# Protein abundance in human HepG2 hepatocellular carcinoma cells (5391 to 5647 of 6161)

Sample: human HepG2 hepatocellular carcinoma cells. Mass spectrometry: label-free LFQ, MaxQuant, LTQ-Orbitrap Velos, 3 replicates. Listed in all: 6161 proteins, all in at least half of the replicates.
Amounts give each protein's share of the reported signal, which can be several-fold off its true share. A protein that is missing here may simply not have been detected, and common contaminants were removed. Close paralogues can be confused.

| Rank | Gene | Name | Abundance (ppm) |
| --- | --- | --- | --- |
| 5391 | GRHL2 | Grainyhead-like protein 2 homolog | 3.8 |
| 5392 | CPEB4 | Cytoplasmic polyadenylation element-binding protein 4 | 3.8 |
| 5393 | UBAC1 | Ubiquitin-associated domain-containing protein 1 | 3.8 |
| 5394 | RPP25L | Ribonuclease P protein subunit p25-like protein | 3.8 |
| 5395 | CLK4 | Dual specificity protein kinase CLK4 | 3.7 |
| 5396 | SLC39A6 | Zinc transporter ZIP6 | 3.7 |
| 5397 | MYO15B | Unconventional myosin-XVB | 3.7 |
| 5398 | ORMDL2 | ORM1-like protein 2 | 3.7 |
| 5399 | HACL1 | 2-hydroxyacyl-CoA lyase 1 | 3.7 |
| 5400 | AURKB | Aurora kinase B | 3.7 |
| 5401 | IFT140 | Intraflagellar transport protein 140 homolog | 3.7 |
| 5402 | KIF5C | Kinesin heavy chain isoform 5C | 3.7 |
| 5403 | CEP43 | Centrosomal protein 43 | 3.7 |
| 5404 | NAA40 | N-alpha-acetyltransferase 40 | 3.7 |
| 5405 | NKAP | NF-kappa-B-activating protein | 3.7 |
| 5406 | SPIN1 | Spindlin-1 | 3.7 |
| 5407 | FKTN | Ribitol-5-phosphate transferase FKTN | 3.7 |
| 5408 | MSTO1 | Protein misato homolog 1 | 3.7 |
| 5409 | UBAP1 | Ubiquitin-associated protein 1 | 3.7 |
| 5410 | MACO1 | Macoilin | 3.7 |
| 5411 | GDE1 | Glycerophosphodiester phosphodiesterase 1 | 3.7 |
| 5412 | SPEN | Msx2-interacting protein | 3.7 |
| 5413 | TMEM59 | Transmembrane protein 59 | 3.7 |
| 5414 | TSEN34 | tRNA-splicing endonuclease subunit Sen34 | 3.7 |
| 5415 | OSBPL10 | Oxysterol-binding protein-related protein 10 | 3.7 |
| 5416 | SHCBP1 | SHC SH2 domain-binding protein 1 | 3.7 |
| 5417 | DSN1 | Kinetochore-associated protein DSN1 homolog | 3.7 |
| 5418 | PHF23 | PHD finger protein 23 | 3.7 |
| 5419 | NMT2 | Glycylpeptide N-tetradecanoyltransferase 2 | 3.7 |
| 5420 | MTIF3 | Translation initiation factor IF-3, mitochondrial | 3.7 |
| 5421 | TIMP3 | Metalloproteinase inhibitor 3 | 3.7 |
| 5422 | TEAD4 | Transcriptional enhancer factor TEF-3 | 3.7 |
| 5423 | KIF3A | Kinesin-like protein KIF3A | 3.6 |
| 5424 | PRPF18 | Pre-mRNA-splicing factor 18 | 3.6 |
| 5425 | ERCC6 | DNA excision repair protein ERCC-6 | 3.6 |
| 5426 | EXOG | Nuclease EXOG, mitochondrial | 3.6 |
| 5427 | GOLGA7 | Golgin subfamily A member 7 | 3.6 |
| 5428 | UBA52 | Ubiquitin-ribosomal protein eL40 fusion protein | 3.6 |
| 5429 | ADNP2 | Activity-dependent neuroprotector homeobox protein 2 | 3.6 |
| 5430 | CEP78 | Centrosomal protein of 78 kDa | 3.6 |
| 5431 | RNF13 | E3 ubiquitin-protein ligase RNF13 | 3.6 |
| 5432 | ANK3 | Ankyrin-3 | 3.6 |
| 5433 | RPAP2 | Putative RNA polymerase II subunit B1 CTD phosphatase RPAP2 | 3.6 |
| 5434 | TYW1/TYW1B | S-adenosyl-L-methionine-dependent tRNA 4-demethylwyosine synthase TYW1 | 3.6 |
| 5435 | ISCA1 | Iron-sulfur cluster assembly 1 homolog, mitochondrial | 3.6 |
| 5436 | KNL1 | Outer kinetochore KNL1 complex subunit KNL1 | 3.6 |
| 5437 | IRS1 | Insulin receptor substrate 1 | 3.6 |
| 5438 | GABARAPL2 | Gamma-aminobutyric acid receptor-associated protein-like 2 | 3.6 |
| 5439 | CENPC | Centromere protein C | 3.6 |
| 5440 | UQCRQ | Cytochrome b-c1 complex subunit 8 | 3.6 |
| 5441 | ATP13A3 | Polyamine-transporting ATPase 13A3 | 3.6 |
| 5442 | ARRB2 | Beta-arrestin-2 | 3.6 |
| 5443 | Q6ZNF7 | cDNA FLJ16146 fis, clone BRAMY2040159, highly similar to Homo sapiens MRIP-1 mRNA | 3.6 |
| 5444 | MARF1 | Meiosis regulator and mRNA stability factor 1 | 3.6 |
| 5445 | BRPF3 | Bromodomain and PHD finger-containing protein 3 | 3.6 |
| 5446 | ATP5F1E/ATP5F1EP2 | ATP synthase F(1) complex subunit epsilon, mitochondrial | 3.6 |
| 5447 | NOL3 | Nucleolar protein 3 | 3.6 |
| 5448 | SENP2 | Sentrin-specific protease 2 | 3.6 |
| 5449 | KIF1A | Kinesin-like protein KIF1A | 3.5 |
| 5450 | TMEM165 | Putative divalent cation/proton antiporter TMEM165 | 3.5 |
| 5451 | PTPRS | Receptor-type tyrosine-protein phosphatase S | 3.5 |
| 5452 | OSBP2 | Oxysterol-binding protein 2 | 3.5 |
| 5453 | SH2D4A | SH2 domain-containing protein 4A | 3.5 |
| 5454 | ERI1 | 3'-5' exoribonuclease 1 | 3.5 |
| 5455 | GBP2 | Guanylate-binding protein 2 | 3.5 |
| 5456 | SAV1 | Protein salvador homolog 1 | 3.5 |
| 5457 | VANGL1 | Vang-like protein 1 | 3.5 |
| 5458 | POLA2 | DNA polymerase alpha subunit B | 3.5 |
| 5459 | ZNF131 | Zinc finger protein 131 | 3.5 |
| 5460 | QSER1 | Glutamine and serine-rich protein 1 | 3.5 |
| 5461 | RANBP10 | Ran-binding protein 10 | 3.5 |
| 5462 | RALGPS2 | Ras-specific guanine nucleotide-releasing factor RalGPS2 | 3.5 |
| 5463 | CNTNAP1 | Contactin-associated protein 1 | 3.5 |
| 5464 | RNF2 | E3 ubiquitin-protein ligase RING2 | 3.5 |
| 5465 | OFD1 | Centriole and centriolar satellite protein OFD1 | 3.5 |
| 5466 | CARD19 | Caspase recruitment domain-containing protein 19 | 3.5 |
| 5467 | TSPAN13 | Tetraspanin-13 | 3.5 |
| 5468 | STAT5B | Signal transducer and activator of transcription 5B | 3.5 |
| 5469 | EHF | ETS homologous factor | 3.5 |
| 5470 | GRN | Progranulin | 3.5 |
| 5471 | PFKFB4 | 6-phosphofructo-2-kinase/fructose-2,6-bisphosphatase 4 | 3.4 |
| 5472 | POLE3 | DNA polymerase epsilon subunit 3 | 3.4 |
| 5473 | NAF1 | H/ACA ribonucleoprotein complex non-core subunit NAF1 | 3.4 |
| 5474 | UBE2J1 | Ubiquitin-conjugating enzyme E2 J1 | 3.4 |
| 5475 | COMMD5 | COMM domain-containing protein 5 | 3.4 |
| 5476 | PAXIP1 | PAX-interacting protein 1 | 3.4 |
| 5477 | TAF1 | Transcription initiation factor TFIID subunit 1 | 3.4 |
| 5478 | CEP250 | Centrosome-associated protein CEP250 | 3.4 |
| 5479 | LRCH4 | Leucine-rich repeat and calponin homology domain-containing protein 4 | 3.4 |
| 5480 | PLEKHA5 | Pleckstrin homology domain-containing family A member 5 | 3.4 |
| 5481 | MELK | Maternal embryonic leucine zipper kinase | 3.4 |
| 5482 | WDR13 | WD repeat-containing protein 13 | 3.4 |
| 5483 | RAD9A | Cell cycle checkpoint control protein RAD9A | 3.4 |
| 5484 | MBIP | MAP3K12-binding inhibitory protein 1 | 3.4 |
| 5485 | ZNF277 | Zinc finger protein 277 | 3.4 |
| 5486 | PVR | Poliovirus receptor | 3.4 |
| 5487 | COQ8B | Atypical kinase COQ8B, mitochondrial | 3.4 |
| 5488 | ALKBH6 | Probable RNA/DNA demethylase ALKBH6 | 3.4 |
| 5489 | RNF14 | E3 ubiquitin-protein ligase RNF14 | 3.4 |
| 5490 | HSF1 | Heat shock factor protein 1 | 3.4 |
| 5491 | KDM6A | Lysine-specific demethylase 6A | 3.4 |
| 5492 | SCML2 | Sex comb on midleg-like protein 2 | 3.4 |
| 5493 | GEMIN2 | Gem-associated protein 2 | 3.4 |
| 5494 | KIAA1671 | Uncharacterized protein KIAA1671 | 3.4 |
| 5495 | KANK2 | KN motif and ankyrin repeat domain-containing protein 2 | 3.4 |
| 5496 | CKAP2 | Cytoskeleton-associated protein 2 | 3.4 |
| 5497 | SEZ6L2 | Seizure 6-like protein 2 | 3.4 |
| 5498 | KLHL22 | Kelch-like protein 22 | 3.3 |
| 5499 | DIP2A | Disco-interacting protein 2 homolog A | 3.3 |
| 5500 | KCTD10 | BTB/POZ domain-containing adapter for CUL3-mediated RhoA degradation protein 3 | 3.3 |
| 5501 | PRKAR1B | cAMP-dependent protein kinase type I-beta regulatory subunit | 3.3 |
| 5502 | PHYH | Phytanoyl-CoA dioxygenase, peroxisomal | 3.3 |
| 5503 | PLBD1 | Phospholipase B-like 1 | 3.3 |
| 5504 | RBM7 | RNA-binding protein 7 | 3.3 |
| 5505 | RACGAP1 | Rac GTPase-activating protein 1 | 3.3 |
| 5506 | PIGG | GPI ethanolamine phosphate transferase 2, catalytic subunit | 3.3 |
| 5507 | UNC13B | Protein unc-13 homolog B | 3.3 |
| 5508 | PAK1 | Serine/threonine-protein kinase PAK 1 | 3.3 |
| 5509 | ZNF768 | Zinc finger protein 768 | 3.3 |
| 5510 | COX17 | Cytochrome c oxidase copper chaperone | 3.3 |
| 5511 | GPATCH1 | G patch domain-containing protein 1 | 3.3 |
| 5512 | SHPRH | E3 ubiquitin-protein ligase SHPRH | 3.3 |
| 5513 | MYO19 | Unconventional myosin-XIX | 3.3 |
| 5514 | PYCR3 | Pyrroline-5-carboxylate reductase 3 | 3.3 |
| 5515 | TLCD4 | TLC domain-containing protein 4 | 3.3 |
| 5516 | RAB8B | Ras-related protein Rab-8B | 3.3 |
| 5517 | WASHC1/WASH3P | WASH complex subunit 1 | 3.3 |
| 5518 | FOXO3 | Forkhead box protein O3 | 3.3 |
| 5519 | C19orf53 | Leydig cell tumor 10 kDa protein homolog | 3.2 |
| 5520 | ADO | 2-aminoethanethiol dioxygenase | 3.2 |
| 5521 | PRMT9 | Protein arginine N-methyltransferase 9 | 3.2 |
| 5522 | FAS | Tumor necrosis factor receptor superfamily member 6 | 3.2 |
| 5523 | FAM111B | Serine protease FAM111B | 3.2 |
| 5524 | WDR37 | WD repeat-containing protein 37 | 3.2 |
| 5525 | RGL2 | Ral guanine nucleotide dissociation stimulator-like 2 | 3.2 |
| 5526 | SLC25A40 | Mitochondrial glutathione transporter SLC25A40 | 3.2 |
| 5527 | MET | Hepatocyte growth factor receptor | 3.2 |
| 5528 | TUT1 | Speckle targeted PIP5K1A-regulated poly(A) polymerase | 3.2 |
| 5529 | ADGRL2 | Adhesion G protein-coupled receptor L2 | 3.2 |
| 5530 | SHROOM2 | Protein Shroom2 | 3.2 |
| 5531 | MYOM2 | Myomesin-2 | 3.2 |
| 5532 | MED18 | Mediator of RNA polymerase II transcription subunit 18 | 3.2 |
| 5533 | UBN2 | Ubinuclein-2 | 3.2 |
| 5534 | OTULINL | Inactive ubiquitin thioesterase OTULINL | 3.2 |
| 5535 | MED16 | Mediator of RNA polymerase II transcription subunit 16 | 3.2 |
| 5536 | AMPD3 | AMP deaminase 3 | 3.2 |
| 5537 | CDR2L | Cerebellar degeneration-related protein 2-like | 3.2 |
| 5538 | CD276 | CD276 antigen | 3.1 |
| 5539 | RPUSD4 | Pseudouridylate synthase RPUSD4, mitochondrial | 3.1 |
| 5540 | MBOAT2 | Membrane-bound glycerophospholipid O-acyltransferase 2 | 3.1 |
| 5541 | CHCHD1 | Small ribosomal subunit protein mS37 | 3.1 |
| 5542 | DYNC2H1 | Cytoplasmic dynein 2 heavy chain 1 | 3.1 |
| 5543 | CCDC59 | Thyroid transcription factor 1-associated protein 26 | 3.1 |
| 5544 | PUS7L | Pseudouridylate synthase PUS7L | 3.1 |
| 5545 | ATAD2B | ATPase family AAA domain-containing protein 2B | 3.1 |
| 5546 | SORBS2 | Sorbin and SH3 domain-containing protein 2 | 3.1 |
| 5547 | P3H4 | Endoplasmic reticulum protein SC65 | 3.1 |
| 5548 | ANTXR1 | Anthrax toxin receptor 1 | 3.1 |
| 5549 | BLOC1S1 | Biogenesis of lysosome-related organelles complex 1 subunit 1 | 3.1 |
| 5550 | CIP2A | Protein CIP2A | 3.1 |
| 5551 | BET1 | BET1 homolog | 3.1 |
| 5552 | ASB9 | Ankyrin repeat and SOCS box protein 9 | 3.1 |
| 5553 | TTC21B | Tetratricopeptide repeat protein 21B | 3.1 |
| 5554 | R3HCC1L | Coiled-coil domain-containing protein R3HCC1L | 3.1 |
| 5555 | SHC1 | SHC-transforming protein 1 | 3.1 |
| 5556 | GLIPR2 | Golgi-associated plant pathogenesis-related protein 1 | 3.1 |
| 5557 | B4DWA9 | cDNA FLJ57214, highly similar to TBC1 domain family member 22A | 3 |
| 5558 | ZCCHC17 | Zinc finger CCHC domain-containing protein 17 | 3 |
| 5559 | WAC | WW domain-containing adapter protein with coiled-coil | 3 |
| 5560 | NRP2 | Neuropilin-2 | 3 |
| 5561 | GSPT2 | Eukaryotic peptide chain release factor GTP-binding subunit ERF3B | 3 |
| 5562 | COMMD7 | COMM domain-containing protein 7 | 3 |
| 5563 | AHR | Aryl hydrocarbon receptor | 3 |
| 5564 | DMAC2 | Distal membrane-arm assembly complex protein 2 | 3 |
| 5565 | PYROXD1 | Pyridine nucleotide-disulfide oxidoreductase domain-containing protein 1 | 3 |
| 5566 | MT-CO3 | Cytochrome c oxidase subunit 3 | 3 |
| 5567 | ZHX2 | Zinc fingers and homeoboxes protein 2 | 3 |
| 5568 | URGCP | Up-regulator of cell proliferation | 3 |
| 5569 | CDCA8 | Borealin | 3 |
| 5570 | TMPPE | Transmembrane protein with metallophosphoesterase domain | 3 |
| 5571 | LIN9 | Protein lin-9 homolog | 3 |
| 5572 | CWC15 | Spliceosome-associated protein CWC15 homolog | 3 |
| 5573 | MED19 | Mediator of RNA polymerase II transcription subunit 19 | 3 |
| 5574 | VMP1 | Vacuole membrane protein 1 | 3 |
| 5575 | TAF1A | TATA box-binding protein-associated factor RNA polymerase I subunit A | 3 |
| 5576 | ENPP4 | Bis(5'-adenosyl)-triphosphatase ENPP4 | 3 |
| 5577 | UEVLD | Ubiquitin-conjugating enzyme E2 variant 3 | 3 |
| 5578 | TDP1 | Tyrosyl-DNA phosphodiesterase 1 | 3 |
| 5579 | SLC43A2 | Large neutral amino acids transporter small subunit 4 | 3 |
| 5580 | GRK3 | G protein-coupled receptor kinase 3 | 3 |
| 5581 | GINS1 | DNA replication complex GINS protein PSF1 | 3 |
| 5582 | PMS1 | PMS1 protein homolog 1 | 3 |
| 5583 | ANTKMT | Adenine nucleotide translocase lysine N-methyltransferase | 3 |
| 5584 | EI24 | Etoposide-induced protein 2.4 homolog | 3 |
| 5585 | ITPRIP | Inositol 1,4,5-trisphosphate receptor-interacting protein | 2.9 |
| 5586 | RCE1 | CAAX prenyl protease 2 | 2.9 |
| 5587 | RNF113A | E3 ubiquitin-protein ligase RNF113A | 2.9 |
| 5588 | CFB | Complement factor B | 2.9 |
| 5589 | TGFB2 | Transforming growth factor beta-2 proprotein | 2.9 |
| 5590 | GLS2 | Glutaminase liver isoform, mitochondrial | 2.9 |
| 5591 | CDK17 | Cyclin-dependent kinase 17 | 2.9 |
| 5592 | ZNF687 | Zinc finger protein 687 | 2.9 |
| 5593 | PTPN9 | Tyrosine-protein phosphatase non-receptor type 9 | 2.9 |
| 5594 | LIPT2 | Octanoyl-[acyl-carrier-protein]:protein N-octanoyltransferase LIPT2, mitochondrial | 2.9 |
| 5595 | EEF1AKMT2 | EEF1A lysine methyltransferase 2 | 2.9 |
| 5596 | RBM47 | RNA-binding protein 47 | 2.9 |
| 5597 | FBXW8 | F-box/WD repeat-containing protein 8 | 2.9 |
| 5598 | MAP7 | Ensconsin | 2.9 |
| 5599 | PRR14L | Protein PRR14L | 2.9 |
| 5600 | GTF2A1 | Transcription initiation factor IIA subunit 1 | 2.9 |
| 5601 | TRIM5 | Tripartite motif-containing protein 5 | 2.9 |
| 5602 | FBXL6 | F-box/LRR-repeat protein 6 | 2.9 |
| 5603 | ATP5IF1 | ATPase inhibitor, mitochondrial | 2.9 |
| 5604 | CEP97 | Centrosomal protein of 97 kDa | 2.8 |
| 5605 | VPS54 | Vacuolar protein sorting-associated protein 54 | 2.8 |
| 5606 | SH3PXD2B | SH3 and PX domain-containing protein 2B | 2.8 |
| 5607 | CIB1 | Calcium and integrin-binding protein 1 | 2.8 |
| 5608 | MED29 | Mediator of RNA polymerase II transcription subunit 29 | 2.8 |
| 5609 | BUD13 | BUD13 homolog | 2.8 |
| 5610 | SLC26A6 | Solute carrier family 26 member 6 | 2.8 |
| 5611 | FADD | FAS-associated death domain protein | 2.8 |
| 5612 | SPC25 | Kinetochore protein Spc25 | 2.8 |
| 5613 | PLEKHA1 | Pleckstrin homology domain-containing family A member 1 | 2.8 |
| 5614 | ZNF644 | Zinc finger protein 644 | 2.8 |
| 5615 | FPGT | Fucose-1-phosphate guanylyltransferase | 2.8 |
| 5616 | NR3C1 | Glucocorticoid receptor | 2.8 |
| 5617 | SSX2IP | Afadin- and alpha-actinin-binding protein | 2.8 |
| 5618 | PDSS1 | All trans-polyprenyl-diphosphate synthase PDSS1 | 2.8 |
| 5619 | DUSP23 | Dual specificity protein phosphatase 23 | 2.8 |
| 5620 | FANCD2 | Fanconi anemia group D2 protein | 2.8 |
| 5621 | ARMCX2 | Armadillo repeat-containing X-linked protein 2 | 2.8 |
| 5622 | YIF1B | Protein YIF1B | 2.8 |
| 5623 | CTDSPL2 | CTD small phosphatase-like protein 2 | 2.8 |
| 5624 | GM2A | Ganglioside GM2 activator | 2.7 |
| 5625 | DNAJC21 | DnaJ homolog subfamily C member 21 | 2.7 |
| 5626 | FOSL2 | Fos-related antigen 2 | 2.7 |
| 5627 | GABARAPL1 | Gamma-aminobutyric acid receptor-associated protein-like 1 | 2.7 |
| 5628 | RNASEH2C | Ribonuclease H2 subunit C | 2.7 |
| 5629 | POLR3G | DNA-directed RNA polymerase III subunit RPC7 | 2.7 |
| 5630 | GPAT3 | Glycerol-3-phosphate acyltransferase 3 | 2.7 |
| 5631 | NBEA | Neurobeachin | 2.7 |
| 5632 | GRAMD1A | Protein Aster-A | 2.7 |
| 5633 | POMGNT2 | Protein O-linked-mannose beta-1,4-N-acetylglucosaminyltransferase 2 | 2.7 |
| 5634 | RPS6KA5 | Ribosomal protein S6 kinase alpha-5 | 2.7 |
| 5635 | ABHD6 | Monoacylglycerol lipase ABHD6 | 2.7 |
| 5636 | SETMAR | Histone-lysine N-methyltransferase SETMAR | 2.7 |
| 5637 | ARHGAP29 | Rho GTPase-activating protein 29 | 2.7 |
| 5638 | ANTXR2 | Anthrax toxin receptor 2 | 2.7 |
| 5639 | BRAP | BRCA1-associated protein | 2.7 |
| 5640 | GID4 | Glucose-induced degradation protein 4 homolog | 2.7 |
| 5641 | ESS2 | Splicing factor ESS-2 homolog | 2.7 |
| 5642 | TGIF1 | Homeobox protein TGIF1 | 2.7 |
| 5643 | GXYLT1 | Glucoside xylosyltransferase 1 | 2.7 |
| 5644 | CEPT1 | Choline/ethanolaminephosphotransferase 1 | 2.7 |
| 5645 | LRRFIP2 | Leucine-rich repeat flightless-interacting protein 2 | 2.7 |
| 5646 | GOLM1 | Golgi membrane protein 1 | 2.7 |
| 5647 | ING5 | Inhibitor of growth protein 5 | 2.6 |